## Proteome of human mature erythrocyte lysate

Mature red blood cells were purified from human blood, lysed, separated on a gel and digested with trypsin for protein identification. Human erythrocytes lose their nucleus and most organelles as they mature, and they are usually thought to lack working ribosomes. The study challenges this view: it profiled the proteome while testing whether these cells still make proteins, and it reports that they do, selectively translating the alpha and beta globin chains of hemoglobin.

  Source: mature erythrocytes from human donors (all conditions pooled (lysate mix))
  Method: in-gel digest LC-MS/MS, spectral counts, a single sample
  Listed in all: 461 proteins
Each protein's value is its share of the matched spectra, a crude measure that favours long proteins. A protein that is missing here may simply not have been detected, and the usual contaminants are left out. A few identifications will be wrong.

| gene | protein id | amount (%) |
| --- | --- | --- |
| HBB | P68871 | 17 |
| CA1 | P00915 | 12 |
| PRDX2 | P32119 | 6.6 |
| CAT | P04040 | 3.6 |
| BLVRB | P30043 | 3 |
| HBA1 | P69905 | 2.8 |
| SLC4A1 | P02730 | 2.1 |
| SPTA1 | P02549 | 1.6 |
| ANK1 | P16157 | 1.3 |
| SPTB | P11277 | 1.2 |
| GAPDH | P04406 | 1.1 |
| SELENBP1 | Q13228 | 0.91 |
| CA2 | P00918 | 0.82 |
| HSPA8 | P11142 | 0.77 |
| ACTB | P60709 | 0.74 |
| PNP | P00491 | 0.67 |
| PGK1 | P00558 | 0.63 |
| VCP | P55072 | 0.63 |
| ALDH1A1 | P00352 | 0.57 |
| SNCA | P37840 | 0.55 |
| BPGM | P07738 | 0.5 |
| PRDX6 | P30041 | 0.5 |
| UBA1 | P22314 | 0.5 |
| GDI2 | P50395 | 0.49 |
| TPI1 | P60174 | 0.48 |
| APEH | P13798 | 0.48 |
| HBD | P02042 | 0.46 |
| AK1 | P00568 | 0.45 |
| SOD1 | P00441 | 0.44 |
| PRDX1 | Q06830 | 0.41 |
| LDHB | P07195 | 0.4 |
| ANXA2 | P07355 | 0.38 |
| ALAD | P13716 | 0.38 |
| PARK7 | Q99497 | 0.35 |
| HSP90AA1 | P07900 | 0.33 |
| ALDOA | P04075 | 0.33 |
| UBA52 | P62987 | 0.33 |
| DDI2 | Q5TDH0 | 0.32 |
| YWHAE | P62258 | 0.32 |
| PKLR | P30613 | 0.3 |
| PEBP1 | P30086 | 0.3 |
| HSPA1B | P0DMV9 | 0.29 |
| ENO1 | P06733 | 0.28 |
| ARG1 | P05089 | 0.27 |
| NME1 | P15531 | 0.27 |
| CCT8 | P50990 | 0.27 |
| TGM2 | P21980 | 0.26 |
| CAND1 | Q86VP6 | 0.26 |
| PSMA7 | O14818 | 0.26 |
| EPB41 | P11171 | 0.26 |
| CAST | P20810 | 0.26 |
| PSMB5 | P28074 | 0.26 |
| PSMB1 | P20618 | 0.25 |
| PPIA | P62937 | 0.25 |
| USP14 | P54578 | 0.25 |
| AZGP1 | P25311 | 0.24 |
| RNH1 | P13489 | 0.24 |
| ATIC | P31939 | 0.23 |
| PGD | P52209 | 0.23 |
| SLC2A1 | P11166 | 0.23 |
| GOT1 | P17174 | 0.23 |
| CAPNS1 | P04632 | 0.22 |
| HMBS | P08397 | 0.22 |
| AHCY | P23526 | 0.22 |
| HSPA4 | P34932 | 0.21 |
| TALDO1 | P37837 | 0.21 |
| TKT | P29401 | 0.21 |
| USP5 | P45974 | 0.21 |
| GGCT | O75223 | 0.2 |
| NAPRT | Q6XQN6 | 0.2 |
| DPP3 | Q9NY33 | 0.2 |
| RAD23A | P54725 | 0.2 |
| PPP2R1A | P30153 | 0.2 |
| CAPN1 | P07384 | 0.19 |
| YWHAZ | P63104 | 0.18 |
| PSMB6 | P28072 | 0.18 |
| PSMB3 | P49720 | 0.18 |
| TCP1 | P17987 | 0.18 |
| HEBP1 | Q9NRV9 | 0.18 |
| NSFL1C | Q9UNZ2 | 0.18 |
| FLOT2 | Q14254 | 0.18 |
| TAGLN2 | P37802 | 0.17 |
| FAH | P16930 | 0.17 |
| CLTC | Q00610 | 0.17 |
| LTA4H | P09960 | 0.17 |
| BLVRA | P53004 | 0.17 |
| GSR | P00390 | 0.17 |
| CA3 | P07451 | 0.17 |
| GSTP1 | P09211 | 0.17 |
| PSMA6 | P60900 | 0.16 |
| LTF | P02788 | 0.16 |
| PSMA2 | P25787 | 0.16 |
| PKP1 | Q13835 | 0.16 |
| KPNB1 | Q14974 | 0.16 |
| PSMA4 | P25789 | 0.16 |
| STIP1 | P31948 | 0.16 |
| ADD1 | P35611 | 0.16 |
| BLMH | Q13867 | 0.16 |
| GYPA | P02724 | 0.15 |
| MDH1 | P40925 | 0.15 |
| PSMB2 | P49721 | 0.15 |
| UROD | P06132 | 0.15 |
| STOM | P27105 | 0.15 |
| ESD | P10768 | 0.15 |
| IGKC | P01834 | 0.15 |
| PCMT1 | P22061 | 0.14 |
| DDB1 | Q16531 | 0.14 |
| UBE2V1 | Q13404 | 0.14 |
| ACP1 | P24666 | 0.14 |
| MPST | P25325 | 0.14 |
| HPRT1 | P00492 | 0.14 |
| ANXA1 | P04083 | 0.14 |
| GSS | P48637 | 0.14 |
| PSMD1 | Q99460 | 0.14 |
| NAPA | P54920 | 0.14 |
| YWHAB | P31946 | 0.13 |
| GLO1 | Q04760 | 0.13 |
| FSCN1 | Q16658 | 0.13 |
| GFUS | Q13630 | 0.13 |
| HAGH | Q16775 | 0.13 |
| CCT5 | P48643 | 0.13 |
| LYZ | P61626 | 0.12 |
| PSME2 | Q9UL46 | 0.12 |
| GYPC | P04921 | 0.12 |
| CLIC1 | O00299 | 0.12 |
| CBR1 | P16152 | 0.12 |
| CCT2 | P78371 | 0.12 |
| AMY1A | P04745 | 0.11 |
| XPO7 | Q9UIA9 | 0.11 |
| PSMA3 | P25788 | 0.11 |
| ST13 | P50502 | 0.11 |
| ACAT2 | Q9BWD1 | 0.11 |
| TMOD1 | P28289 | 0.11 |
| GPI | P06744 | 0.11 |
| PSMA1 | P25786 | 0.11 |
| TPM3 | P06753 | 0.11 |
| GSTO1 | P78417 | 0.1 |
| XPO1 | O14980 | 0.1 |
| CTSD | P07339 | 0.1 |
| ATP5F1B | P06576 | 0.1 |
| EPB42 | P16452 | 0.1 |
| TUBB4B | P68371 | 0.1 |
| ALDH9A1 | P49189 | 0.1 |
| ATP6V1A | P38606 | 0.1 |
| GLOD4 | Q9HC38 | 0.1 |
| PSMA5 | P28066 | 0.096 |
| HBG1 | P69891 | 0.096 |
| CFL1 | P23528 | 0.096 |
| H4C1 | P62805 | 0.096 |
| RUVBL2 | Q9Y230 | 0.091 |
| MYH9 | P35579 | 0.091 |
| PTPA | Q15257 | 0.091 |
| HAL | P42357 | 0.091 |
| PSMB4 | P28070 | 0.091 |
| PSME1 | Q06323 | 0.091 |
| PAFAH1B1 | P43034 | 0.091 |
| PGAM1 | P18669 | 0.091 |
| LCP1 | P13796 | 0.091 |
| TUBA1A | Q71U36 | 0.086 |
| APRT | P07741 | 0.086 |
| SRI | P30626 | 0.086 |
| PGLS | O95336 | 0.086 |
| IPO5 | O00410 | 0.086 |
| PSMD5 | Q16401 | 0.086 |
| GMPR | P36959 | 0.086 |
| HSPA5 | P11021 | 0.086 |
| AQP1 | P29972 | 0.086 |
| ARHGDIA | P52565 | 0.086 |
| YOD1 | Q5VVQ6 | 0.081 |
| TBCA | O75347 | 0.081 |
| IPO7 | O95373 | 0.081 |
| ANXA7 | P20073 | 0.081 |
| PDCD6IP | Q8WUM4 | 0.081 |
| PFAS | O15067 | 0.081 |
| RAB11B | Q15907 | 0.081 |
| S100A9 | P06702 | 0.081 |
| ARHGDIB | P52566 | 0.081 |
| SKP1 | P63208 | 0.076 |
| ABHD14B | Q96IU4 | 0.076 |
| ENDOD1 | O94919 | 0.076 |
| S100A8 | P05109 | 0.071 |
| IGHA1 | P01876 | 0.071 |
| NME2 | P22392 | 0.071 |
| PKM | P14618 | 0.071 |
| TXN | P10599 | 0.071 |
| PRPS1 | P60891 | 0.071 |
| TANGO2 | Q6ICL3 | 0.071 |
| GCLC | P48506 | 0.071 |
| PA2G4 | Q9UQ80 | 0.071 |
| TXNL1 | O43396 | 0.071 |
| ENO2 | P09104 | 0.071 |
| CMPK1 | P30085 | 0.071 |
| RUVBL1 | Q9Y265 | 0.071 |
| PSMB7 | Q99436 | 0.071 |
| ALDH16A1 | Q8IZ83 | 0.071 |
| CAPZA1 | P52907 | 0.066 |
| OLA1 | Q9NTK5 | 0.066 |
| ATP6V1B2 | P21281 | 0.066 |
| PEPD | P12955 | 0.066 |
| ADSL | P30566 | 0.066 |
| RAN | P62826 | 0.066 |
| PPIL1 | Q9Y3C6 | 0.066 |
| CD59 | P13987 | 0.066 |
| RAB1B | Q9H0U4 | 0.066 |
| PRPSAP2 | O60256 | 0.066 |
| UBE2N | P61088 | 0.066 |
| EIF6 | P56537 | 0.061 |
| PLIN3 | O60664 | 0.061 |
| PSMC3 | P17980 | 0.061 |
| ADD2 | P35612 | 0.061 |
| GET3 | O43681 | 0.061 |
| COPS4 | Q9BT78 | 0.061 |
| ALDOC | P09972 | 0.061 |
| AKR7A2 | O43488 | 0.061 |
| UBE2O | Q9C0C9 | 0.061 |
| PIN1 | Q13526 | 0.056 |
| IPO9 | Q96P70 | 0.056 |
| GCLM | P48507 | 0.056 |
| PPP1R7 | Q15435 | 0.056 |
| PAICS | P22234 | 0.056 |
| PSMD6 | Q15008 | 0.056 |
| CCS | O14618 | 0.056 |
| CYB5R3 | P00387 | 0.056 |
| G6PD | P11413 | 0.056 |
| AKR1A1 | P14550 | 0.056 |
| TXNRD1 | Q16881 | 0.056 |
| TKFC | Q3LXA3 | 0.056 |
| THOP1 | P52888 | 0.056 |
| MTAP | Q13126 | 0.056 |
| NCCRP1 | Q6ZVX7 | 0.056 |
| PPP2CA | P67775 | 0.056 |
| SERPINB1 | P30740 | 0.056 |
| USP15 | Q9Y4E8 | 0.051 |
| CYB5A | P00167 | 0.051 |
| UCHL3 | P15374 | 0.051 |
| LGALS7 | P47929 | 0.051 |
| USP9X | Q93008 | 0.051 |
| FH | P07954 | 0.051 |
| DNPH1 | O43598 | 0.051 |
| LDHA | P00338 | 0.051 |
| RAP2B | P61225 | 0.051 |
| GNPDA1 | P46926 | 0.051 |
| RAP1B | P61224 | 0.051 |
| WBP2 | Q969T9 | 0.051 |
| TBCEL | Q5QJ74 | 0.051 |
| TPP2 | P29144 | 0.051 |
| HSPB1 | P04792 | 0.051 |
| UGP2 | Q16851 | 0.051 |
| CALM3 | P0DP25 | 0.051 |
| GRHPR | Q9UBQ7 | 0.046 |
| FLOT1 | O75955 | 0.046 |
| HSP90AB1 | P08238 | 0.046 |
| ADK | P55263 | 0.046 |
| COPS8 | Q99627 | 0.046 |
| CAPZB | P47756 | 0.041 |
| NIF3L1 | Q9GZT8 | 0.041 |
| PRPSAP1 | Q14558 | 0.041 |
| ATP5F1A | P25705 | 0.041 |
| CSE1L | P55060 | 0.041 |
| UBA3 | Q8TBC4 | 0.041 |
| PSMD7 | P51665 | 0.041 |
| EIF4A1 | P60842 | 0.041 |
| ARF3 | P61204 | 0.041 |
| UBAC1 | Q9BSL1 | 0.041 |
| AHSG | P02765 | 0.041 |
| HSPA6 | P17066 | 0.041 |
| LXN | Q9BS40 | 0.041 |
| AKR1C3 | P42330 | 0.041 |
| DCTN2 | Q13561 | 0.041 |
| BROX | Q5VW32 | 0.041 |
| PSMD2 | Q13200 | 0.041 |
| RPIA | P49247 | 0.041 |
| NACA | Q13765 | 0.036 |
| CARHSP1 | Q9Y2V2 | 0.036 |
| EEF1A2 | Q05639 | 0.036 |
| BPIFB1 | Q8TDL5 | 0.036 |
| H2AC20 | Q16777 | 0.036 |
| UBE2V2 | Q15819 | 0.036 |
| PRDX5 | P30044 | 0.036 |
| CRLF3 | Q8IUI8 | 0.036 |
| UBA5 | Q9GZZ9 | 0.036 |
| CPPED1 | Q9BRF8 | 0.036 |
| COPS3 | Q9UNS2 | 0.036 |
| PGM2 | Q96G03 | 0.036 |
| TP53I3 | Q53FA7 | 0.036 |
| FASN | P49327 | 0.036 |
| ANXA5 | P08758 | 0.036 |
| PSMD12 | O00232 | 0.036 |
| PSMD11 | O00231 | 0.036 |
| YWHAQ | P27348 | 0.036 |
| GUK1 | Q16774 | 0.036 |
| PCBP1 | Q15365 | 0.036 |
| LASP1 | Q14847 | 0.036 |
| GMFB | P60983 | 0.036 |
| NPEPPS | P55786 | 0.036 |
| EEF2 | P13639 | 0.03 |
| NQO2 | P16083 | 0.03 |
| CRK | P46108 | 0.03 |
| GPX1 | P07203 | 0.03 |
| PSMD14 | O00487 | 0.03 |
| STMN1 | P16949 | 0.03 |
| NAXE | Q8NCW5 | 0.03 |
| PITPNA | Q00169 | 0.03 |
| PURA | Q00577 | 0.03 |
| C9orf40 | Q8IXQ3 | 0.03 |
| UBE2L3 | P68036 | 0.03 |
| CPNE1 | Q99829 | 0.03 |
| CZIB | Q9NWV4 | 0.03 |
| DBNL | Q9UJU6 | 0.03 |
| REXO2 | Q9Y3B8 | 0.03 |
| USP24 | Q9UPU5 | 0.03 |
| ECM1 | Q16610 | 0.03 |
| CLNS1A | P54105 | 0.03 |
| SERPINB6 | P35237 | 0.03 |
| ATP2B4 | P23634 | 0.03 |
| PPM1A | P35813 | 0.03 |
| CARM1 | Q86X55 | 0.03 |
| PDCD6 | O75340 | 0.03 |
| OTUB1 | Q96FW1 | 0.03 |
| PSMC4 | P43686 | 0.03 |
| QDPR | P09417 | 0.03 |
| GSN | P06396 | 0.03 |
| IGHG1 | P01857 | 0.03 |
| BSG | P35613 | 0.03 |
| SGTA | O43765 | 0.03 |
| TPM1 | P09493 | 0.03 |
| FBXO7 | Q9Y3I1 | 0.025 |
| PTGES3 | Q15185 | 0.025 |
| CDC37 | Q16543 | 0.025 |
| GSDMA | Q96QA5 | 0.025 |
| PPA1 | Q15181 | 0.025 |
| ADPRS | Q9NX46 | 0.025 |
| FAF1 | Q9UNN5 | 0.025 |
| HDHD2 | Q9H0R4 | 0.025 |
| NUDCD2 | Q8WVJ2 | 0.025 |
| CD47 | Q08722 | 0.025 |
| WDR1 | O75083 | 0.025 |
| PSMC6 | P62333 | 0.025 |
| LMNA | P02545 | 0.025 |
| MVD | P53602 | 0.025 |
| CRKL | P46109 | 0.025 |
| NAP1L4 | Q99733 | 0.025 |
| LALBA | P00709 | 0.025 |
| PSMD10 | O75832 | 0.025 |
| GDI1 | P31150 | 0.025 |
| ASL | P04424 | 0.025 |
| ANXA4 | P09525 | 0.025 |
| PPIL3 | Q9H2H8 | 0.025 |
| TSN | Q15631 | 0.025 |
| RSU1 | Q15404 | 0.025 |
| SCRN1 | Q12765 | 0.025 |
| FKBP4 | Q02790 | 0.025 |
| GNB1 | P62873 | 0.025 |
| PSMD13 | Q9UNM6 | 0.025 |
| PFKL | P17858 | 0.025 |
| Mgu | P10746 | 0.025 |
| CUTA | O60888 | 0.025 |
| ACOT7 | O00154 | 0.025 |
| BPNT1 | O95861 | 0.025 |
| ACLY | P53396 | 0.025 |
| DCUN1D1 | Q96GG9 | 0.02 |
| CCT7 | Q99832 | 0.02 |
| GGACT | Q9BVM4 | 0.02 |
| PITHD1 | Q9GZP4 | 0.02 |
| S100A14 | Q9HCY8 | 0.02 |
| CPA4 | Q9UI42 | 0.02 |
| RANGAP1 | P46060 | 0.02 |
| ACHE | P22303 | 0.02 |
| LZIC | Q8WZA0 | 0.02 |
| RFESD | Q8TAC1 | 0.02 |
| PAFAH1B3 | Q15102 | 0.02 |
| PPP2R1B | P30154 | 0.02 |
| IL18 | Q14116 | 0.02 |
| RAD23B | P54727 | 0.02 |
| STX7 | O15400 | 0.02 |
| CD44 | P16070 | 0.02 |
| CAPZA2 | P47755 | 0.02 |
| QNG1 | Q5T6V5 | 0.02 |
| ABCB6 | Q9NP58 | 0.02 |
| FN3K | Q9H479 | 0.02 |
| NIT2 | Q9NQR4 | 0.02 |
| NUDT5 | Q9UKK9 | 0.02 |
| DNAJA4 | Q8WW22 | 0.02 |
| COPS6 | Q7L5N1 | 0.02 |
| RNF123 | Q5XPI4 | 0.02 |
| ARHGAP1 | Q07960 | 0.02 |
| MPP1 | Q00013 | 0.02 |
| RAB5A | P20339 | 0.02 |
| OXSR1 | O95747 | 0.02 |
| YWHAG | P61981 | 0.02 |
| MAN2C1 | Q9NTJ4 | 0.02 |
| TBCB | Q99426 | 0.02 |
| AHNAK | Q09666 | 0.02 |
| PITPNB | P48739 | 0.02 |
| PPP6C | O00743 | 0.02 |
| SFN | P31947 | 0.02 |
| ISOC1 | Q96CN7 | 0.02 |
| PSMC2 | P35998 | 0.015 |
| APOD | P05090 | 0.015 |
| MAT2A | P31153 | 0.015 |
| KEL | P23276 | 0.015 |
| RHCE | P18577 | 0.015 |
| FDPS | P14324 | 0.015 |
| HARS1 | P12081 | 0.015 |
| RAC1 | P63000 | 0.015 |
| UBE2H | P62256 | 0.015 |
| ELOB | Q15370 | 0.015 |
| PPP1CB | P62140 | 0.015 |
| RHOA | P61586 | 0.015 |
| COPS2 | P61201 | 0.015 |
| MYL6 | P60660 | 0.015 |
| DEFA1 | P59665 | 0.015 |
| BID | P55957 | 0.015 |
| RAB7A | P51149 | 0.015 |
| NUDT2 | P50583 | 0.015 |
| SLC14A1 | Q13336 | 0.015 |
| PGM2L1 | Q6PCE3 | 0.015 |
| DNPEP | Q9ULA0 | 0.015 |
| POF1B | Q8WVV4 | 0.015 |
| RPE | Q96AT9 | 0.015 |
| CNDP2 | Q96KP4 | 0.015 |
| METTL26 | Q96S19 | 0.015 |
| PFDN4 | Q9NQP4 | 0.015 |
| XPNPEP1 | Q9NQW7 | 0.015 |
| NANS | Q9NR45 | 0.015 |
| PLSCR4 | Q9NRQ2 | 0.015 |
| CYRIB | Q9NUQ9 | 0.015 |
| GNAI3 | P08754 | 0.015 |
| IDE | P14735 | 0.015 |
| IGHG4 | P01861 | 0.015 |
| NRAS | P01111 | 0.015 |
| RTCA | O00442 | 0.015 |
| PDCD5 | O14737 | 0.015 |
| RGS10 | O43665 | 0.015 |
| SEMA7A | O75326 | 0.015 |
| LYPLA1 | O75608 | 0.015 |
| STAMBP | O95630 | 0.015 |
| ADH5 | P11766 | 0.015 |
| DARS1 | P14868 | 0.015 |
| LGALS3 | P17931 | 0.015 |
| DNAJB1 | P25685 | 0.015 |
| CCT4 | P50991 | 0.015 |
| CSNK2A1 | P68400 | 0.015 |
| BAX | Q07812 | 0.015 |
| NIT1 | Q86X76 | 0.015 |
| AIDA | Q96BJ3 | 0.015 |
| CNRIP1 | Q96F85 | 0.015 |
| PDXP | Q96GD0 | 0.015 |
| WDR77 | Q9BQA1 | 0.015 |
| PPCS | Q9HAB8 | 0.015 |
| RAB18 | Q9NP72 | 0.015 |
| SH3GLB2 | Q9NR46 | 0.015 |
| WIPI2 | Q9Y4P8 | 0.015 |
| UCHL5 | Q9Y5K5 | 0.015 |
| TUBA4A | P68366 | 0.015 |
| PGP | A6NDG6 | 0.015 |
| YKT6 | O15498 | 0.015 |
| PPIH | O43447 | 0.015 |
| GLRX3 | O76003 | 0.015 |
| SEC14L2 | O76054 | 0.015 |
| UFC1 | Q9Y3C8 | 0.015 |

The hemoglobin beta chain leads the list. It is followed by carbonic anhydrase 1, which handles CO2 transport, and then by proteins that defend red cells against oxidants (peroxiredoxin-2, catalase, flavin reductase), with the alpha chain close behind. The membrane skeleton (alpha and beta spectrin, ankyrin-1, band 3) and glycolytic enzymes are also well represented, as expected for a cell that relies only on glycolysis for energy. These enzymes include the red-cell-specific bisphosphoglycerate mutase and the liver/red-cell pyruvate kinase PKLR. The delta-globin chain of the minor adult hemoglobin A2 is detected too. Desmoplakin and junction plakoglobin, which are skin-cell junction proteins, rank high, some above ankyrin-1 and beta spectrin, and plasma albumin is also present. The sample is therefore not entirely free of material from outside red cells. Values are shares of all spectra, not amounts.